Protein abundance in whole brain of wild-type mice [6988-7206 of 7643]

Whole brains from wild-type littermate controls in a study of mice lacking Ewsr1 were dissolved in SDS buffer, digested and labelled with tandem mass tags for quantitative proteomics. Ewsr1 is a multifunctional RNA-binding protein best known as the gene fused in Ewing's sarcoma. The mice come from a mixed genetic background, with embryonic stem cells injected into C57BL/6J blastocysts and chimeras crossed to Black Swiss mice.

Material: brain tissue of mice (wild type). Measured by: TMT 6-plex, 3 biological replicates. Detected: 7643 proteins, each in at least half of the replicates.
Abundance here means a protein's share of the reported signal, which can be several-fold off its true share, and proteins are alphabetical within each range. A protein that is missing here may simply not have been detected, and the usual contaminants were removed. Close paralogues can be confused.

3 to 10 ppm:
  Abcc5, ATP-binding cassette sub-family C member 5
  Abtb2, Putative uncharacterized protein
  Ace2, Angiotensin-converting enzyme 2
  Adap2, Putative uncharacterized protein
  Adora1, Adenosine receptor A1
  Afap1l2, Actin filament-associated protein 1-like 2
  Aif1, Allograft inflammatory factor 1
  Amotl1, Angiomotin-like protein 1
  Ankrd45, Ankyrin repeat domain-containing protein 45
  Ap5m1, AP-5 complex subunit mu-1
  Aven, Cell death regulator Aven
  B3gat1, MKIAA4235 protein
  B9d1, B9 domain-containing protein 1
  Bbln, Bublin coiled-coil protein
  Bhlhe40, Class E basic helix-loop-helix protein 40
  Bid, BH3-interacting domain death agonist
  Bin3, Putative uncharacterized protein
  Bnip2, Putative uncharacterized protein
  Bod1, Biorientation of chromosomes in cell division protein 1
  Brd7, Bromodomain-containing protein 7
  Brd9, Bromodomain-containing protein 9
  C6, Complement component C6
  C8a, Complement component C8 alpha chain
  Card19, Caspase recruitment domain-containing protein 19
  Casp9, Caspase
  Cbln4, Cerebellin-4
  Ccdc120, Coiled-coil domain-containing protein 120
  Ccdc86, Coiled-coil domain-containing protein 86
  Cck, Cholecystokinin
  Ccser2, Serine-rich coiled-coil domain-containing protein 2
  Cdc26, Anaphase-promoting complex subunit CDC26
  Cdc42bpg, Serine/threonine-protein kinase MRCK gamma
  Cdh19, Cadherin domain-containing protein
  Celf3, CUGBP Elav-like family member 3
  Cfap410, Cilia- and flagella-associated protein 410
  Chchd4, Mitochondrial intermembrane space import and assembly protein 40
  Chd1l, Chromodomain-helicase-DNA-binding protein 1-like
  Chuk, Inhibitor of nuclear factor kappa-B kinase subunit alpha
  Cib1, Calcium and integrin-binding protein 1
  Coa8, Cytochrome c oxidase assembly factor 8
  Colgalt1, Procollagen galactosyltransferase 1
  Cox11, Cytochrome c oxidase assembly protein COX11, mitochondrial
  Cptp, Ceramide-1-phosphate transfer protein
  Crybb1, Crybb1 protein
  Cspp1, Centrosome and spindle pole associated protein 1
  Dab2, Disabled homolog 2
  Ddx19b, Protein Ddx19b
  Ddx59, Probable ATP-dependent RNA helicase DDX59
  Dhcr24, Delta(24)-sterol reductase
  Dnajc28, DnaJ homolog subfamily C member 28
  Dnajc30, DnaJ homolog subfamily C member 30, mitochondrial
  Dus2, Dihydrouridine synthase 2-like (SMM1, S. cerevisiae)
  Eeig1, Early estrogen-induced gene 1 protein
  Ehbp1l1, EH domain-binding protein 1-like protein 1
  Emsy, BRCA2-interacting transcriptional repressor EMSY
  Entpd4, Ectonucleoside triphosphate diphosphohydrolase 4
  Epha3, Eph receptor A3
  Ephx4, Epoxide hydrolase 4
  Eral1, GTPase Era, mitochondrial
  Ercc5, Excision repair cross-complementing rodent repair deficiency, complementation group 5
  F11r, Junctional adhesion molecule A
  Fam151b, Protein FAM151B
  Fam172a, 1110033M05Rik protein
  Fbxw5, F-box/WD repeat-containing protein 5
  Fem1aa, Protein fem-1 homolog A-A
  Fkbp9, Peptidyl-prolyl cis-trans isomerase FKBP9
  Fpgt, Fucose-1-phosphate guanylyltransferase
  Frs2, Fibroblast growth factor receptor substrate 2
  Fuom, Fucose mutarotase
  Gfod2, Glucose-fructose oxidoreductase domain-containing protein 2
  Gfra1, GDNF family receptor alpha-1
  Gga2, Putative uncharacterized protein
  Ggt5, Glutathione hydrolase 5 proenzyme
  Gprasp3, G protein-coupled receptor associated sorting protein 3
  Grin2d, Glutamate receptor ionotropic, NMDA 2D
  Gtpbp3, tRNA modification GTPase GTPBP3, mitochondrial
  Hck, Tyrosine-protein kinase HCK
  Heatr6, HEAT repeat-containing protein 6
  Hmgcr, 3-hydroxy-3-methylglutaryl-coenzyme A reductase
  Hsp90aa1, Putative uncharacterized protein
  Htr1b, 5-hydroxytryptamine (Serotonin) receptor 1B
  Iffo1, Non-homologous end joining factor IFFO1
  Impa2, Putative uncharacterized protein
  Irgm2, Immunity-related GTPase family M protein 2
  Itfg2, KICSTOR complex protein ITFG2
  Itgb4, Integrin beta-4
  Itpkc, Inositol-trisphosphate 3-kinase C
  Itprid2, Protein ITPRID2
  Kat5, Histone acetyltransferase KAT5
  Kctd6, Potassium channel tetramerisation domain containing 6
  Kirrel2, Putative uncharacterized protein
  Klhdc4, Kelch domain containing 4, isoform CRA_a
  Lemd2, LEM domain-containing protein 2
  Lmf2, Lipase maturation factor 2
  Lmln, Leishmanolysin-like peptidase
  Lrp11, Low-density lipoprotein receptor-related protein 11
  Lrrn2, Leucine rich repeat protein 2, neuronal
  Lsg1, Large subunit GTPase 1 homolog
  Lsm5, U6 snRNA-associated Sm-like protein LSm5
  Lzts2, Leucine zipper putative tumor suppressor 2
  Map2k5, Dual specificity mitogen-activated protein kinase kinase 5
  Map3k20, Mitogen-activated protein kinase kinase kinase 20
  Mapk12, Mitogen-activated protein kinase 12
  Mast2, Microtubule-associated serine/threonine-protein kinase 2
  Med11, Mediator of RNA polymerase II transcription subunit 11
  Med15, Mediator of RNA polymerase II transcription subunit 15
  Mef2a, Myocyte-specific enhancer factor 2A
  Mfsd10, Major facilitator superfamily domain-containing protein 10
  Mgat2, Putative uncharacterized protein
  Micall2, MICAL-like protein 2
  Micu2, Calcium uptake protein 2, mitochondrial
  Mid2, Probable E3 ubiquitin-protein ligase MID2
  Moap1, Modulator of apoptosis 1
  Mpp7, MAGUK p55 subfamily member 7
  Msh3, MutS homolog 3 (E. coli)
  Mthfd2l, Bifunctional methylenetetrahydrofolate dehydrogenase/cyclohydrolase 2, mitochondrial
  Mtif3, Translation initiation factor IF-3, mitochondrial
  Myl4, Myosin light chain 4
  Myo1f, Myosin IF
  Myo5b, Myosin Vb, isoform CRA_a
  Narf, Nuclear prelamin A recognition factor
  Nat2, Arylamine N-acetyltransferase 2
  Nat9, Alpha/beta-tubulin-N-acetyltransferase 9
  Ndfip1, NEDD4 family-interacting protein 1
  Nectin3, Nectin-3
  Nemp1, Nuclear envelope integral membrane protein 1
  Nfyb, Putative uncharacterized protein
  Nhlrc3, NHL repeat-containing protein 3
  Nhp2, H/ACA ribonucleoprotein complex subunit 2
  Nphp4, Nephrocystin-4
  Pafah2, Platelet-activating factor acetylhydrolase 2, cytoplasmic
  Pcdhga2, MKIAA0327 splice variant 1
  Pex7, Peroxisomal targeting signal 2 receptor
  Pfkfb3, 6-phosphofructo-2-kinase/fructose-2, 6-biphosphatase 3 splice variant 2
  Pgap4, GPI-N-acetylgalactosamine transferase PGAP4
  Phf23, PHD finger protein 23
  Phyhd1, Phytanoyl-CoA dioxygenase domain-containing protein 1
  Pign, GPI ethanolamine phosphate transferase 1
  Pofut1, GDP-fucose protein O-fucosyltransferase 1
  Poglut2, Protein O-glucosyltransferase 2
  Pold1, DNA polymerase delta catalytic subunit
  Polr3b, DNA-directed RNA polymerase III subunit RPC2
  Pom121, Nuclear envelope pore membrane protein POM 121
  Pop1, Blood vessel epicardial substance
  Ppp4r1, Serine/threonine-protein phosphatase 4 regulatory subunit 1
  Prkd1, Serine/threonine-protein kinase D1
  Pus10, tRNA pseudouridine synthase Pus10
  Pyroxd2, Uncharacterized protein
  Q6PIU9, Uncharacterized protein FLJ45252 homolog
  Q80WR5, UPF0688 protein C1orf174 homolog
  Q8BGC1, UPF0489 protein C5orf22 homolog
  Q9CWU4, UPF0690 protein C1orf52 homolog
  Rab11fip4, Rab11 family-interacting protein 4
  Rab26, Ras-related protein Rab-26
  Ralgapa2, Ral GTPase-activating protein subunit alpha-2
  Rapgef3, Putative uncharacterized protein
  Rbp4, Retinol-binding protein 4
  Rc3h1, Putative uncharacterized protein
  Rhobtb3, Rho-related BTB domain-containing protein 3
  Riok3, Putative uncharacterized protein
  Rnaseh2b, Ribonuclease H2 subunit B
  Rnf10, Putative uncharacterized protein
  Rnf150, RING finger protein 150
  Rnf181, E3 ubiquitin-protein ligase RNF181
  Rnf219, RIKEN cDNA 2610206B13, isoform CRA_b
  Rora, Nuclear receptor ROR-alpha
  Rpa3, Replication protein A 14 kDa subunit
  Rps6kb2, Ribosomal protein S6 kinase beta-2
  Rpusd4, Pseudouridylate synthase RPUSD4, mitochondrial
  Rragb, Ras-related GTP-binding protein B
  Rrp7a, Kidney highly expressed protein 1
  Rsph9, Radial spoke head protein 9 homolog
  Scamp2, Putative uncharacterized protein
  Scg5, Neuroendocrine protein 7B2
  Sema6d, Semaphorin-6D
  Sgsm3, Small G protein-signaling modulator 3
  Shprh, E3 ubiquitin-protein ligase SHPRH
  Sil1, Nucleotide exchange factor SIL1
  Ski, Ski oncogene
  Slc10a4, Sodium/bile acid cotransporter 4
  Slc30a5, Proton-coupled zinc antiporter SLC30A5
  Slc30a7, Zinc transporter 7
  Slc6a13, Sodium- and chloride-dependent GABA transporter 2
  Slc6a15, Sodium-dependent neutral amino acid transporter B(0)AT2
  Slc9a3, Sodium/hydrogen exchanger 3
  Slu7, Pre-mRNA-splicing factor SLU7
  Smarcd2, Putative uncharacterized protein
  Sox8, Transcription factor SOX-8
  Spata13, Spermatogenesis-associated protein 13
  Suz12, Polycomb protein Suz12
  Syndig1, Synapse differentiation-inducing gene protein 1
  Taf4a, Protein Taf4a
  Taf6l, TAF6-like RNA polymerase II p300/CBP-associated factor-associated factor 65 kDa subunit 6L
  Tdp2, Tyrosyl-DNA phosphodiesterase 2
  Thg1l, Probable tRNA(His) guanylyltransferase
  Thra, Thyroid hormone receptor alpha
  Tmem41a, Transmembrane protein 41A
  Traf2, TNF receptor-associated factor 2
  Trim21, Trim21 protein
  Trim26, Tripartite motif-containing protein 26
  Trim62, E3 ubiquitin-protein ligase TRIM62
  Trpc4, Putative uncharacterized protein
  Tsc22d4, Putative uncharacterized protein
  Tspan5, Tetraspanin-5
  Ttbk2, Tau-tubulin kinase 2
  Uaca, Uveal autoantigen with coiled-coil domains and ankyrin repeats
  Uggt2, Protein Uggt2
  Uqcc3, Ubiquinol-cytochrome-c reductase complex assembly factor 3
  Vstm2b, V-set and transmembrane domain-containing protein 2B
  Wdr4, tRNA (guanine-N(7)-)-methyltransferase non-catalytic subunit Wdr4
  Wdr46, WD repeat-containing protein 46
  Zbtb20, Zinc finger and BTB domain-containing protein 20
  Zeb1, Zinc finger E-box binding homeobox 1
  Zfp316, Zinc finger protein 316
  Zfp622, Cytoplasmic 60S subunit biogenesis factor ZNF622
  Znf521, Zinc finger protein 521
  Znf609, Zinc finger protein 609
  Znf771, Zinc finger protein 771
  Znf827, Zinc finger protein 827